# TPM4 (Tropomyosin 4), Macaca mulatta

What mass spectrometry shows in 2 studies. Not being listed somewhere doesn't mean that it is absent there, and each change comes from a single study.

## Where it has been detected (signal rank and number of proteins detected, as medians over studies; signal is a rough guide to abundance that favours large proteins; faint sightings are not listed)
- ileocecum	#27 of 5300 (1 study)
- stomach	#35 of 6600 (1 study)
- carotid artery	#29 of 4500 (1 study)
- femoral artery	#27 of 3500 (1 study)
- skeletal muscle	#52 of 2000 (1 study)
- spleen	#110 of 6400 (1 study)
- cecum	#130 of 6500 (1 study)
- lung	#140 of 6200 (1 study)
- ovary	#150 of 4400 (1 study)
- thyroid gland	#210 of 5000 (1 study)
- skin of back	#230 of 5300 (1 study)
- femoral vein	#240 of 3300 (1 study)
- uterus	#380 of 4800 (1 study)
- kidney	#430 of 5900 (1 study)
- fallopian tube	#500 of 6400 (1 study)
- pituitary gland	#620 of 7200 (1 study)
- thymus	#640 of 6800 (1 study)
- hypothalamus	#620 of 6100 (1 study)
- liver	#670 of 4900 (1 study)
- frontal pole	#800 of 6000 (1 study)
- superior temporal gyrus	#830 of 6000 (1 study)
- duodenum	#1000 of 5900 (1 study)
- adrenal gland	#1600 of 7100 (1 study)
- dorsolateral prefrontal cortex	#730 of 1100 (1 study)
- supramarginal gyrus	#1900 of 6200 (1 study)
- facial skin	#1400 of 3400 (1 study)
- hippocampus	#2300 of 5800 (1 study)
- heart	#1800 of 3300 (1 study)

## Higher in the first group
- elderly (23-27 years) vs juvenile (3 years), in ovary of female rhesus macaques: 3x (n=4)